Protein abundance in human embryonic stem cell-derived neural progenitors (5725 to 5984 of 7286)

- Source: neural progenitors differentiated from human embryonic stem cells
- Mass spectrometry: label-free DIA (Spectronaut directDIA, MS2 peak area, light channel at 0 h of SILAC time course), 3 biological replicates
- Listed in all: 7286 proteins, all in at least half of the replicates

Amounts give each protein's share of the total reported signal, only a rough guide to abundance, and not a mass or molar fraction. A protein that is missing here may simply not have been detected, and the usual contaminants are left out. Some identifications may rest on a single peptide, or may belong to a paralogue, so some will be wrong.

5725. OSBPL2 Oxysterol-binding protein-related protein 2  11 ppm
5726. KCTD10 BTB/POZ domain-containing adapter for CUL3-mediated RhoA degradation protein 3  11 ppm
5727. RALGAPA1 Ral GTPase-activating protein subunit alpha-1  11 ppm
5728. WRAP53 Telomerase Cajal body protein 1  11 ppm
5729. CYB5R4 Cytochrome b5 reductase 4  11 ppm
5730. CCNT1 Cyclin-T1  11 ppm
5731. RBKS Ribokinase  11 ppm
5732. PIK3CA Phosphatidylinositol 4,5-bisphosphate 3-kinase catalytic subunit alpha isoform  11 ppm
5733. CEND1 Cell cycle exit and neuronal differentiation protein 1  11 ppm
5734. C1GALT1 Glycoprotein-N-acetylgalactosamine 3-beta-galactosyltransferase 1  11 ppm
5735. WDCP WD repeat and coiled-coil-containing protein  11 ppm
5736. ANAPC16 Anaphase-promoting complex subunit 16  11 ppm
5737. LRIG2 Leucine-rich repeats and immunoglobulin-like domains protein 2  11 ppm
5738. DOCK6 Dedicator of cytokinesis protein 6  11 ppm
5739. HOMEZ Homeobox and leucine zipper protein Homez  11 ppm
5740. NID1 Nidogen-1  11 ppm
5741. RCBTB2 RCC1 and BTB domain-containing protein 2  11 ppm
5742. PSTPIP2 Proline-serine-threonine phosphatase-interacting protein 2  11 ppm
5743. MGAT2 Alpha-1,6-mannosyl-glycoprotein 2-beta-N-acetylglucosaminyltransferase  11 ppm
5744. ZNF703 Zinc finger protein 703  11 ppm
5745. FBXO21 F-box only protein 21  11 ppm
5746. CCNC Cyclin-C  11 ppm
5747. EPC2 Enhancer of polycomb homolog 2  11 ppm
5748. TMEM177 Transmembrane protein 177  11 ppm
5749. ABHD14B Putative protein-lysine deacylase ABHD14B  11 ppm
5750. ATR Serine/threonine-protein kinase ATR  11 ppm
5751. IKBKG NF-kappa-B essential modulator  11 ppm
5752. CEBPG CCAAT/enhancer-binding protein gamma  11 ppm
5753. C18orf21 UPF0711 protein C18orf21  11 ppm
5754. ACVR2B Activin receptor type-2B  11 ppm
5755. CCP110 Centriolar coiled-coil protein of 110 kDa  11 ppm
5756. NUMBL Numb-like protein  11 ppm
5757. RPS6KA4 Ribosomal protein S6 kinase alpha-4  10 ppm
5758. FAM76B Protein FAM76B  10 ppm
5759. LIPA Lysosomal acid lipase/cholesteryl ester hydrolase  10 ppm
5760. CST3 Cystatin-C  10 ppm
5761. COX16 Cytochrome c oxidase assembly protein COX16 homolog, mitochondrial  10 ppm
5762. NT5C3A Cytosolic 5'-nucleotidase 3A  10 ppm
5763. DSC2 Desmocollin-2  10 ppm
5764. SLC1A3 Excitatory amino acid transporter 1  10 ppm
5765. PLEKHA6 Pleckstrin homology domain-containing family A member 6  10 ppm
5766. FBXO10 F-box only protein 10  10 ppm
5767. PCBP3 Poly(rC)-binding protein 3  10 ppm
5768. BLOC1S4 Biogenesis of lysosome-related organelles complex 1 subunit 4  10 ppm
5769. ARRB1 Beta-arrestin-1  10 ppm
5770. KANSL1 KAT8 regulatory NSL complex subunit 1  10 ppm
5771. KDM2B Lysine-specific demethylase 2B  10 ppm
5772. ZWINT Outer kinetochore KNL1 complex subunit ZWINT  10 ppm
5773. EPHB2 Ephrin type-B receptor 2  10 ppm
5774. C5orf24 UPF0461 protein C5orf24  10 ppm
5775. ZNF813 Zinc finger protein 813  10 ppm
5776. AK4 Adenylate kinase 4, mitochondrial  10 ppm
5777. ACD Adrenocortical dysplasia protein homolog  10 ppm
5778. RNF13 E3 ubiquitin-protein ligase RNF13  10 ppm
5779. EDRF1 Erythroid differentiation-related factor 1  10 ppm
5780. ACTR6 Actin-related protein 6  10 ppm
5781. HASPIN Serine/threonine-protein kinase haspin  10 ppm
5782. RAB39B Ras-related protein Rab-39B  10 ppm
5783. HSCB Iron-sulfur cluster co-chaperone protein HscB  10 ppm
5784. GGA3 ADP-ribosylation factor-binding protein GGA3  10 ppm
5785. PHF20 PHD finger protein 20  10 ppm
5786. ACKR3 Atypical chemokine receptor 3  10 ppm
5787. GLI2 Zinc finger protein GLI2  10 ppm
5788. FAM234A Protein FAM234A  10 ppm
5789. MRPL35 Large ribosomal subunit protein bL35m  10 ppm
5790. TFDP1 Transcription factor Dp-1  10 ppm
5791. STK35 Serine/threonine-protein kinase 35  10 ppm
5792. MASTL Serine/threonine-protein kinase greatwall  10 ppm
5793. STX16 Syntaxin-16  10 ppm
5794. POU3F4 POU domain, class 3, transcription factor 4  10 ppm
5795. FAM110A Protein FAM110A  10 ppm
5796. NOS1AP Carboxyl-terminal PDZ ligand of neuronal nitric oxide synthase protein  10 ppm
5797. DUSP23 Dual specificity protein phosphatase 23  10 ppm
5798. CDCA3 Cell division cycle-associated protein 3  10 ppm
5799. SLC27A1 Long-chain fatty acid transport protein 1  10 ppm
5800. LYSMD1 LysM and putative peptidoglycan-binding domain-containing protein 1  10 ppm
5801. CMIP C-Maf-inducing protein  10 ppm
5802. FKBP7 Peptidyl-prolyl cis-trans isomerase FKBP7  10 ppm
5803. TNRC6C Trinucleotide repeat-containing gene 6C protein  10 ppm
5804. PRMT7 Protein arginine N-methyltransferase 7  10 ppm
5805. NANP N-acylneuraminate-9-phosphatase  10 ppm
5806. FUCA2 Plasma alpha-L-fucosidase  10 ppm
5807. CIAO3 Cytosolic iron-sulfur assembly component 3  10 ppm
5808. CNOT4 CCR4-NOT transcription complex subunit 4  10 ppm
5809. WWP2 NEDD4-like E3 ubiquitin-protein ligase WWP2  10 ppm
5810. CCNDBP1 Cyclin-D1-binding protein 1  10 ppm
5811. LDLRAP1 Low density lipoprotein receptor adapter protein 1  10 ppm
5812. BRCA1 Breast cancer type 1 susceptibility protein  10 ppm
5813. ARFGEF2 Brefeldin A-inhibited guanine nucleotide-exchange protein 2  10 ppm
5814. BIN3 Bridging integrator 3  10 ppm
5815. CCDC88C Protein Daple  10 ppm
5816. LYN Tyrosine-protein kinase Lyn  10 ppm
5817. PHETA1 Sesquipedalian-1  10 ppm
5818. PKIA cAMP-dependent protein kinase inhibitor alpha  10 ppm
5819. MERTK Tyrosine-protein kinase Mer  10 ppm
5820. RNF113A E3 ubiquitin-protein ligase RNF113A  10 ppm
5821. N4BP1 NEDD4-binding protein 1  10 ppm
5822. WDR19 WD repeat-containing protein 19  10 ppm
5823. UACA Uveal autoantigen with coiled-coil domains and ankyrin repeats  10 ppm
5824. SORBS1 Sorbin and SH3 domain-containing protein 1  10 ppm
5825. FAM83D Protein FAM83D  10 ppm
5826. GTPBP2 GTP-binding protein 2  10 ppm
5827. HOXA5 Homeobox protein Hox-A5  10 ppm
5828. CDKN1C Cyclin-dependent kinase inhibitor 1C  10 ppm
5829. OCIAD2 OCIA domain-containing protein 2  10 ppm
5830. ELF1 ETS-related transcription factor Elf-1  10 ppm
5831. C6orf47 Uncharacterized protein C6orf47  10 ppm
5832. PRODH Proline dehydrogenase 1, mitochondrial  10 ppm
5833. COP1 E3 ubiquitin-protein ligase COP1  10 ppm
5834. ROR2 Tyrosine-protein kinase transmembrane receptor ROR2  10 ppm
5835. DNAJC1 DnaJ homolog subfamily C member 1  10 ppm
5836. MGAT5 Alpha-1,6-mannosylglycoprotein 6-beta-N-acetylglucosaminyltransferase A  10 ppm
5837. ZNF496 Zinc finger protein 496  10 ppm
5838. MTFR1L Mitochondrial fission regulator 1-like  10 ppm
5839. CEP76 Centrosomal protein of 76 kDa  10 ppm
5840. MRM1 rRNA methyltransferase 1, mitochondrial  10 ppm
5841. NKAPD1 Uncharacterized protein NKAPD1  10 ppm
5842. NSUN4 5-cytosine rRNA methyltransferase NSUN4  10 ppm
5843. AJUBA LIM domain-containing protein ajuba  10 ppm
5844. KAT2A Histone acetyltransferase KAT2A  10 ppm
5845. FAM193A Protein FAM193A  9.9 ppm
5846. BAP1 Ubiquitin carboxyl-terminal hydrolase BAP1  9.9 ppm
5847. TRAF4 TNF receptor-associated factor 4  9.9 ppm
5848. CTU2 Cytoplasmic tRNA 2-thiolation protein 2  9.9 ppm
5849. MBIP MAP3K12-binding inhibitory protein 1  9.9 ppm
5850. PDPK1 3-phosphoinositide-dependent protein kinase 1  9.9 ppm
5851. WASH6P WAS protein family homolog 6  9.9 ppm
5852. NFRKB Nuclear factor related to kappa-B-binding protein  9.9 ppm
5853. APBA2 Amyloid-beta A4 precursor protein-binding family A member 2  9.9 ppm
5854. BCAP29 B-cell receptor-associated protein 29  9.9 ppm
5855. CTSL Procathepsin L  9.9 ppm
5856. IRX1 Iroquois-class homeodomain protein IRX-1  9.9 ppm
5857. NHSL2 NHS-like protein 2  9.9 ppm
5858. TMEM231 Transmembrane protein 231  9.9 ppm
5859. WDR11 WD repeat-containing protein 11  9.9 ppm
5860. COQ5 2-methoxy-6-polyprenyl-1,4-benzoquinol methylase, mitochondrial  9.9 ppm
5861. BIRC2 Baculoviral IAP repeat-containing protein 2  9.9 ppm
5862. PDLIM2 PDZ and LIM domain protein 2  9.8 ppm
5863. PIP4P1 Type 1 phosphatidylinositol 4,5-bisphosphate 4-phosphatase  9.8 ppm
5864. TRIM32 E3 ubiquitin-protein ligase TRIM32  9.8 ppm
5865. CAMK1 Calcium/calmodulin-dependent protein kinase type 1  9.8 ppm
5866. PPM1E Protein phosphatase 1E  9.8 ppm
5867. USP34 Ubiquitin carboxyl-terminal hydrolase 34  9.8 ppm
5868. SERPINB8 Serpin B8  9.8 ppm
5869. SH3BP5L SH3 domain-binding protein 5-like  9.8 ppm
5870. PANK3 Pantothenate kinase 3  9.8 ppm
5871. BARD1 BRCA1-associated RING domain protein 1  9.8 ppm
5872. PPM1D Protein phosphatase 1D  9.8 ppm
5873. TMEM50B Transmembrane protein 50B  9.8 ppm
5874. DPY19L4 Probable C-mannosyltransferase DPY19L4  9.7 ppm
5875. SIPA1L3 Signal-induced proliferation-associated 1-like protein 3  9.7 ppm
5876. SIK3 Serine/threonine-protein kinase SIK3  9.7 ppm
5877. RIOK3 Serine/threonine-protein kinase RIO3  9.7 ppm
5878. FBXO38 F-box only protein 38  9.7 ppm
5879. CDIPT CDP-diacylglycerol--inositol 3-phosphatidyltransferase  9.7 ppm
5880. CIR1 Corepressor interacting with RBPJ 1  9.7 ppm
5881. RNF167 E3 ubiquitin-protein ligase RNF167  9.7 ppm
5882. PEMT Phosphatidylethanolamine N-methyltransferase  9.7 ppm, seen in 2 of 3
5883. TSC1 Hamartin  9.7 ppm
5884. PARD3B Partitioning defective 3 homolog B  9.7 ppm
5885. KSR1 Kinase suppressor of Ras 1  9.7 ppm
5886. IFT70B Intraflagellar transport protein 70B  9.6 ppm
5887. AADAT Kynurenine/alpha-aminoadipate aminotransferase, mitochondrial  9.6 ppm
5888. NMNAT1 Nicotinamide/nicotinic acid mononucleotide adenylyltransferase 1  9.6 ppm
5889. SIRT2 NAD-dependent protein deacetylase sirtuin-2  9.6 ppm
5890. BCKDHB 2-oxoisovalerate dehydrogenase subunit beta, mitochondrial  9.6 ppm
5891. ATN1 Atrophin-1  9.6 ppm
5892. TPRG1L Tumor protein p63-regulated gene 1-like protein  9.6 ppm
5893. MYO1D Unconventional myosin-Id  9.6 ppm
5894. TRIAP1 TP53-regulated inhibitor of apoptosis 1  9.6 ppm
5895. MICU1 Calcium uptake protein 1, mitochondrial  9.6 ppm
5896. GCFC2 Intron Large complex component GCFC2  9.6 ppm
5897. PHF21A PHD finger protein 21A  9.6 ppm
5898. FAM117A Protein FAM117A  9.6 ppm
5899. RAB2B Ras-related protein Rab-2B  9.6 ppm
5900. SNAP25 Synaptosomal-associated protein 25  9.6 ppm
5901. ZBTB21 Zinc finger and BTB domain-containing protein 21  9.6 ppm
5902. INTS15 Integrator complex subunit 15  9.6 ppm
5903. DNAJB2 DnaJ homolog subfamily B member 2  9.6 ppm
5904. JUND Transcription factor JunD  9.6 ppm
5905. ZNF512B Zinc finger protein 512B  9.6 ppm
5906. GNA12 Guanine nucleotide-binding protein subunit alpha-12  9.6 ppm
5907. CENPQ Centromere protein Q  9.6 ppm
5908. VHL von Hippel-Lindau disease tumor suppressor  9.6 ppm
5909. IAH1 Isoamyl acetate-hydrolyzing esterase 1 homolog  9.6 ppm
5910. RAPH1 Ras-associated and pleckstrin homology domains-containing protein 1  9.6 ppm
5911. SOWAHC Ankyrin repeat domain-containing protein SOWAHC  9.5 ppm
5912. TMEM165 Putative divalent cation/proton antiporter TMEM165  9.5 ppm
5913. ZNF507 Zinc finger protein 507  9.5 ppm
5914. UBXN6 UBX domain-containing protein 6  9.5 ppm
5915. TMEM14C Transmembrane protein 14C  9.5 ppm
5916. ZFX Zinc finger X-chromosomal protein  9.5 ppm
5917. TBC1D10B TBC1 domain family member 10B  9.5 ppm
5918. ACOT8 Acyl-coenzyme A thioesterase 8  9.5 ppm
5919. MICU2 Calcium uptake protein 2, mitochondrial  9.5 ppm
5920. MRPL52 Large ribosomal subunit protein mL52  9.5 ppm
5921. HMG20B SWI/SNF-related matrix-associated actin-dependent regulator of chromatin subfamily E member 1-related  9.5 ppm
5922. SIK2 Serine/threonine-protein kinase SIK2  9.5 ppm
5923. KBTBD2 Kelch repeat and BTB domain-containing protein 2  9.5 ppm
5924. DIAPH2 Protein diaphanous homolog 2  9.5 ppm
5925. SLC19A1 Reduced folate transporter  9.5 ppm
5926. MTIF2 Translation initiation factor IF-2, mitochondrial  9.5 ppm
5927. CEP85 Centrosomal protein of 85 kDa  9.4 ppm
5928. CACUL1 CDK2-associated and cullin domain-containing protein 1  9.4 ppm
5929. UBR1 E3 ubiquitin-protein ligase UBR1  9.4 ppm
5930. CENPP Centromere protein P  9.4 ppm
5931. CLSPN Claspin  9.4 ppm
5932. BBX HMG box transcription factor BBX  9.4 ppm
5933. TOMM40L Mitochondrial import receptor subunit TOM40B  9.4 ppm
5934. BTBD17 BTB/POZ domain-containing protein 17  9.4 ppm
5935. TNRC6B Trinucleotide repeat-containing gene 6B protein  9.4 ppm
5936. VPS37A Vacuolar protein sorting-associated protein 37A  9.4 ppm
5937. CRTC3 CREB-regulated transcription coactivator 3  9.3 ppm
5938. MYO1F Unconventional myosin-If  9.3 ppm
5939. AP3M2 AP-3 complex subunit mu-2  9.3 ppm
5940. NIN Ninein  9.3 ppm
5941. SH3KBP1 SH3 domain-containing kinase-binding protein 1  9.3 ppm
5942. TROAP Tastin  9.3 ppm
5943. TMEM192 Transmembrane protein 192  9.3 ppm
5944. DENND5B DENN domain-containing protein 5B  9.3 ppm
5945. NSD1 Histone-lysine N-methyltransferase, H3 lysine-36 specific  9.3 ppm
5946. STRADA STE20-related kinase adapter protein alpha  9.3 ppm
5947. TJAP1 Tight junction-associated protein 1  9.3 ppm
5948. FCSK L-fucose kinase  9.3 ppm
5949. CFAP410 Cilia- and flagella-associated protein 410  9.3 ppm
5950. WDTC1 WD and tetratricopeptide repeats protein 1  9.3 ppm
5951. LRRC4B Leucine-rich repeat-containing protein 4B  9.3 ppm
5952. TSPAN13 Tetraspanin-13  9.3 ppm
5953. FHIP2A FHF complex subunit HOOK interacting protein 2A  9.3 ppm
5954. CDK5RAP1 Mitochondrial tRNA methylthiotransferase CDK5RAP1  9.2 ppm
5955. HECTD3 E3 ubiquitin-protein ligase HECTD3  9.2 ppm
5956. NID2 Nidogen-2  9.2 ppm
5957. EXT1 Exostosin-1  9.2 ppm
5958. RASA3 Ras GTPase-activating protein 3  9.2 ppm
5959. FIG4 Polyphosphoinositide phosphatase  9.2 ppm
5960. MLYCD Malonyl-CoA decarboxylase, mitochondrial  9.2 ppm
5961. TMEM68 DGAT1/2-independent enzyme synthesizing storage lipids  9.2 ppm
5962. TENM4 Teneurin-4  9.2 ppm
5963. KPTN KICSTOR complex protein kaptin  9.2 ppm
5964. PIK3R1 Phosphatidylinositol 3-kinase regulatory subunit alpha  9.2 ppm
5965. ATP6V1G2 V-type proton ATPase subunit G 2  9.2 ppm
5966. ZNF521 Zinc finger protein 521  9.2 ppm
5967. CDK5RAP2 CDK5 regulatory subunit-associated protein 2  9.2 ppm
5968. DEPDC1B DEP domain-containing protein 1B  9.2 ppm
5969. ATG2B Autophagy-related protein 2 homolog B  9.2 ppm
5970. FAM117B Protein FAM117B  9.2 ppm
5971. VPS41 Vacuolar protein sorting-associated protein 41 homolog  9.2 ppm
5972. UBP1 Upstream-binding protein 1  9.1 ppm
5973. MYLK Myosin light chain kinase, smooth muscle  9.1 ppm
5974. LAMA1 Laminin subunit alpha-1  9.1 ppm
5975. PREX2 Phosphatidylinositol 3,4,5-trisphosphate-dependent Rac exchanger 2 protein  9.1 ppm
5976. GNPDA2 Glucosamine-6-phosphate deaminase 2  9.1 ppm
5977. LZTS2 Leucine zipper putative tumor suppressor 2  9.1 ppm
5978. PLEKHG1 Pleckstrin homology domain-containing family G member 1  9.1 ppm
5979. BCL2L12 Bcl-2-like protein 12  9.1 ppm
5980. UCKL1 Uridine-cytidine kinase-like 1  9.1 ppm
5981. CDAN1 Codanin-1  9.1 ppm
5982. MBNL1 Muscleblind-like protein 1  9.1 ppm
5983. SCARB1 Scavenger receptor class B member 1  9.1 ppm
5984. DMXL2 DmX-like protein 2  9.1 ppm